**NTN4 – Netrin-4, Homo sapiens**

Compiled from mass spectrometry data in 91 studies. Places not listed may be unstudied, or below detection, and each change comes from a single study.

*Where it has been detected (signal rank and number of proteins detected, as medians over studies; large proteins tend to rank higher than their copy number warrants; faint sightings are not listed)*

blood outgrowth endothelial cells: #760 of 8300 (1 study)
endothelial colony forming cells: #1100 of 8300 (1 study)
internal thoracic artery endothelial cells: #890 of 3000 (1 study)
cardiac endothelial cells: #1600 of 8400 (1 study)
HFFF2 cells: #1600 of 6700 (1 study)
liver endothelial cells: #1800 of 8400 (1 study)
kidney: #1600 of 5400 (2 studies, 1100 to 2000)
endothelial cells: #1400 of 4300 (1 study)
glomeruli: #1400 of 4000 (2 studies, 1000 to 1800)
glomerulus: #1000 of 1900 (3 studies, 710 to 2100)
aortic endothelial cells: #2000 of 6100 (2 studies, 830 to 3200)
temporal artery: #1800 of 4200 (1 study)
coronary artery endothelial cells: #1700 of 3100 (1 study)
alveolar type 2 epithelial cells: #1600 of 2600 (1 study)
NCI-H2030 cells: #2200 of 5000 (1 study)
lung microvascular endothelial cells: #2200 of 4600 (1 study)
occipital artery: #2100 of 4200 (1 study)
HFFF-TERT fibroblasts (Homo sapiens with Vaccinia virus): #3100 of 6900 (2 studies, 2500 to 3600)
HFFF-TERT fibroblasts: #3100 of 6900 (2 studies, 2800 to 3400)
heart: #2500 of 4300 (2 studies, 2300 to 2700)
lung endothelial cells: #3600 of 8500 (1 study)
dermal lymphatic endothelial cells: #2700 of 4600 (1 study)
lung: #3700 of 8300 (2 studies, 3600 to 3800)
HUVEC: #3300 of 6500 (3 studies, 2600 to 4100)
kidney cortex: #3300 of 6200 (1 study)
interventricular septum: #3200 of 5400 (1 study)
iPSC-derived endothelial cells: #3600 of 6700 (1 study)
kidney endothelial cells: #4000 of 8500 (1 study)
HFFF-TERT fibroblasts (Homo sapiens with Human betaherpesvirus 5): #3400 of 6200 (1 study)
cardiac fibroblasts: #2700 of 3900 (1 study)
kidney tubulointerstitium: #3700 of 6800 (1 study)
kidney tubular epithelial cells: #4300 of 9200 (1 study)
brain endothelial cells: #4100 of 8500 (1 study)
fibroblasts (Homo sapiens with Murine respirovirus): #3900 of 7300 (1 study)
fibroblasts: #4000 of 7300 (1 study)
brain microvascular endothelial cells: #3500 of 5300 (1 study)
dermal microvascular endothelial cells: #3900 of 6500 (1 study)
valve interstitial cells: #4200 of 7600 (1 study)
Hs 578T cells: #3700 of 5800 (1 study)
myocardium: #3900 of 6000 (1 study)
HFFF2 cells (Homo sapiens with Human betaherpesvirus 5): #4400 of 6800 (1 study)
A549 cells: #4800 of 7400 (3 studies, 3700 to 5100)
skin fibroblasts: #5000 of 7300 (2 studies, 3700 to 6200)
breast: #5000 of 7300 (1 study)
BT-20 cells: #5600 of 8100 (1 study)
PC-3 cells: #6200 of 9000 (1 study)
colorectal tumor: #6600 of 10000 (1 study)

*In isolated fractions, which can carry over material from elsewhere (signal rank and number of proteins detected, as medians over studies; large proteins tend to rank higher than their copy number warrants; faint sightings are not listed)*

PANC-1 cells, extracellular vesicles: #91 of 2500 (1 study)
RL95-2 cells, extracellular vesicles: #72 of 1400 (1 study)
endothelial cells, extracellular vesicles: #210 of 1100 (1 study)
HUVEC, culture medium: #400 of 3100 (1 study)
ASC52telo cells, extracellular vesicles: #480 of 3700 (1 study)
MDA-MB-468 cells, culture medium: #460 of 2400 (1 study)
PANC-1 cells, culture medium: #360 of 1200 (1 study)
AC16 cells, extracellular vesicles: #480 of 2000 (1 study)
breast fibroblasts, extracellular vesicles: #500 of 1900 (1 study)
cerebral cortex, microvessels: #1300 of 6100 (1 study)
nasal epithelial cells, mucus: #1100 of 4000 (1 study)
iPSC-derived cardiac fibroblast matrix, decellularized extracellular matrix: #1400 of 5700 (1 study)

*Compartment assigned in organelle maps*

plasma membrane: A549 cells

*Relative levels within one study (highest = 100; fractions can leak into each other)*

pleura cancer cell lines 100, biliary tract cancer cell lines 37, breast cancer cell lines 36, esophagus cancer cell lines 30, down to bone cancer cell lines 8
HCC1954 cells 100, BT-549 cells 92, HCC1937 cells 77, HCC70 cells 74, down to LCC2 cells 33
CAL-51 cells 100, BT-20 cells 68, HCC1143 cells 50, HCC1419 cells 45, down to MCF7 cells 25
colorectal cancer cell lines culture medium 100, cancer-associated fibroblasts culture medium 93, lung cancer cell lines culture medium 68, pancreatic cancer cell lines culture medium 33
NCI-H1437 cells culture medium 100, NCI-H1975 cells culture medium 31
T47D cells mitochondria 100, MDA-MB-231 cells mitochondria 9, MCF-12F cells mitochondria 6

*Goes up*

gefitinib (48 h) vs untreated, both with control siRNA, in human A431 epidermoid carcinoma cells: 1.6x (n=3)
term vs second trimester gestation, in extracellular vesicles isolated from human amniotic fluid: 8x (n=6)
LPS (24 h) vs untreated, in differentiated polarized monolayers of human ARPE-19 cells: 1.5x (n=3)
DZNep vs vehicle, mock-infected, in primary normal human bronchial epithelial cells (NHBE) grown in culture: 2.1x (n=6)
alpha variant SARS-CoV-2 (7 days) vs not infected, in human Calu-3 lung adenocarcinoma cells: 1.5x (n=3)
1% O2 vs 20% O2 for 7 days, in primary human coronary artery endothelial cells cultured for 7 days: quantified only in 1% O2 (n=5)
MG132 (from 2 h after infection) vs no MG132, in vaccinia virus infection at 12 h, in human HFFF-TERT fibroblasts: 1.7x (n=3)
CD44 siRNA knockdown vs control, in human Hs578T breast cancer cells: 1.6x (n=3)
10 mM FAC vs untreated, in human Huh7 hepatoma cells: 1.9x (n=4)
10 mM FAC with copper vs untreated, in human Huh7 hepatoma cells: 2x (n=4)
replicative senescent vs proliferative, in total lysate of human IMR90 lung fibroblasts: 1.5x (n=4)
DMAG-17 (3 days) vs untreated, in proliferative early-passage human IMR90 lung fibroblasts: 3.9x (n=3)
serum starvation (0.01% FBS, 1 day) vs complete medium, in proliferative early-passage human IMR90 lung fibroblasts: 3.1x (n=3)
pro-fibrotic conditions (no bFGF, higher seeding density) vs control (bFGF), in decellularized extracellular matrix deposited by iPSC-derived cardiac fibroblasts: 2.1x (n=3)
A-83-01 vs no inhibitor, both with TGFb, in human LX2 hepatic stellate cells: 3x (n=3)
25% cell-free amniotic fluid vs none, both with TGFb, in human LX2 hepatic stellate cells: 2.6x (n=3)
palbociclib (7 days) vs DMSO, in serum-containing medium, in human MDA-MB-231 breast cancer cells: 3.9x (n=2)
palbociclib (7 days) vs DMSO, serum-free medium for the last 24 h, in human MDA-MB-231 breast cancer cells: 2.8x (n=3)
palbociclib (7 days) vs DMSO, in serum-free culture medium of human MDA-MB-231 breast cancer cells: 1.5x (n=3)
PC3 prostate cancer cells vs benign RWPE-1 cells, both in MEM, in human PC3 prostate cancer cells vs human RWPE-1 benign prostate epithelial cells: 2.4x (n=3)
compound T (48 h) vs DMSO, in human PC3 cells: 2.3x (n=3)
β-boswellic acid (50 µM, 48 h) vs untreated, in human PC-3 prostate cancer cells: 2.6x (n=3)
10 µM TBBPA vs DMSO (8 days), in in vitro differentiated human SGBS adipocytes: 3x (n=4)
acidic pH 6.4 vs pH 7.4, both in hypoxia, in human SW1222 colorectal cancer cells: 2.8x (n=3)
oscillatory shear stress vs static, in human umbilical vein endothelial cells (HUVEC) cultured under flow or static conditions: 1.6x (n=4)
TBXT-inhibiting DARPin D4 vs control DARPin E3_5, both with non-targeting sgRNA, in human UM-Chor1 chordoma cells expressing Cas9: 4.9x (n=3)
TBXT-inhibiting DARPin D4 vs control DARPin E3_5, both with IGFBP3 knockout, in human UM-Chor1 chordoma cells expressing Cas9: 2.5x (n=3)
GRASP55 knockout vs wild type, in secreted proteins in culture medium of human WI-26 fibroblasts: 1.7x (n=4)

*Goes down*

adrenocortical tumour vs normal adrenal tissue, in adrenal gland tissue from children: 1.9x (n=32)
50 µM morphine (24 h) vs untreated, in primary human brain microvascular endothelial cells grown in culture: 1.7x (n=3)
SARS-CoV-2 infection (24 h) vs mock, in human Calu-3 cells: 1.6x (n=3)
STBD1 siRNA knockdown vs control siRNA, in human clear cell renal cell carcinoma (ccRCC) cell line cells: 1.9x (n=3)
development group (neonates and infants) vs children and adults, in brain microvessels isolated from post-mortem human cortex: 4.5x (n=10)
MVA infection (18 h) vs mock-infected, in human HFFF-TERT telomerase-immortalised foreskin fibroblasts: 1.6x (n=2)
erdafitinib-resistant vs parental, in human JMSU1 bladder cancer cells: quantified only in parental (n=3)
hepatocellular carcinoma vs intrahepatic cholangiocarcinoma on normal liver, in fresh-frozen tumour tissue from patients with liver or bile duct cancers: 6.1x (n=6)
lung tumor vs normal tumor-adjacent tissue, in lung tissue of non-small cell lung cancer patients: 2.7x (n=25)
squamous cell carcinoma vs adenocarcinoma, in early-stage non-small cell lung cancer tumours: 1.3x (n=32)
large cell carcinoma vs adenocarcinoma, in early-stage non-small cell lung cancer tumours: 1.4x (n=22)
IGF1 supplementation vs none, day 1 of differentiation, in primary human myotubes differentiated in culture from skeletal muscle myoblasts in serum-free medium: 2.5x (n=4)
IGF1 supplementation vs none, day 3 of differentiation, in primary human myotubes differentiated in culture from skeletal muscle myoblasts in serum-free medium: 5.1x (n=4)
IGF1 supplementation vs none, day 5 of differentiation, in primary human myotubes differentiated in culture from skeletal muscle myoblasts in serum-free medium: 4.6x (n=4)
IGF1 supplementation vs none, day 7 of differentiation, in primary human myotubes differentiated in culture from skeletal muscle myoblasts in serum-free medium: 2.7x (n=4)
IGF1 supplementation vs none, day 10 of differentiation, in primary human myotubes differentiated in culture from skeletal muscle myoblasts in serum-free medium: 3.3x (n=4)
RMC-7977 (24 h) vs DMSO, in human PANC-1 pancreatic cancer cells: 3x (n=3)
laminar vs oscillatory shear stress, in human umbilical vein endothelial cells (HUVEC) cultured under flow or static conditions: 2.3x (n=4)

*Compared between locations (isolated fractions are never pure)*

late vs early endosomes, infected without amphotericin B, in Homo sapiens A549 cells: 2.4x lower (n=3)
blood outgrowth endothelial cells vs umbilical vein endothelial cells, both untreated, in Homo sapiens: 11x higher (n=3)
HUVECs vs iPSCs, in Homo sapiens: quantified only in HUVEC (n=3)
extracellular vesicle fraction vs soluble factor fraction, in serum-free conditioned medium of human MRC5 lung fibroblasts: 2.6x higher (n=5)